# Foxa1 (Hepatocyte nuclear factor 3-alpha) in Mus musculus [P35582]

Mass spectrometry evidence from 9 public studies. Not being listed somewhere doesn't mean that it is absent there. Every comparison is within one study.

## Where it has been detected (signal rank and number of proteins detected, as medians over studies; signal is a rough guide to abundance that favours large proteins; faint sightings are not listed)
Paneth cells (Mus musculus with Salmonella enterica); rank 2500 of 4600 (1 study)
Paneth cells; rank 2600 of 4600 (1 study)
intestinal epithelial cells; rank 3700 of 7300 (1 study)
colon epithelium (Mus musculus with Citrobacter rodentium); rank 4100 of 6300 (1 study)
colon; rank 6100 of 8800 (1 study)

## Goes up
wild-type Citrobacter rodentium infection vs uninfected — intestinal epithelial cells isolated from the colon of mice — 1.5-fold (n=2)
morula vs 8-cell embryo — mouse oocytes and preimplantation embryos — 1.6-fold (n=3)

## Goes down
24 h 2D culture of primary hepatocytes vs whole liver — primary hepatocytes isolated from liver of adult male C57BL/6NTac mice and 2D-cultured vs liver of adult male C57BL/6NTac mice — quantified only in Liver (n=8)

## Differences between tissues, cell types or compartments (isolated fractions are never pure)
kidney vs liver, ZT4 — Mus musculus nuclear extract — quantified only in Liver ZT4 (n=3)
kidney vs liver, ZT7 — Mus musculus nuclear extract — quantified only in Liver ZT7 (n=3)
kidney vs liver, ZT10 — Mus musculus nuclear extract — quantified only in Liver ZT10 (n=3)
lung vs liver, ZT7 — Mus musculus nuclear extract — 3.5-fold lower (n=3)

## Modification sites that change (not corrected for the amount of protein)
S303 phosphorylation (P35582): long-acting glucagon analogue vs vehicle, chow diet — liver of mice — 3.2-fold lower (n=4)
S303 phosphorylation (P35582): Fgfr2 lacking exon 18 fused to Bicc1 vs full-length Fgfr2 fused to Bicc1 — mouse NMuMG mammary epithelial cells stably expressing the indicated construct — 1.7-fold higher (n=3)
S327 phosphorylation (P35582): long-acting glucagon analogue vs vehicle, chow diet — liver of mice — 2.8-fold lower (n=4)
S327 phosphorylation (P35582): Fgfr2 lacking exon 18 fused to Bicc1 vs full-length Fgfr2 fused to Bicc1 — mouse NMuMG mammary epithelial cells stably expressing the indicated construct — 1.6-fold higher (n=3)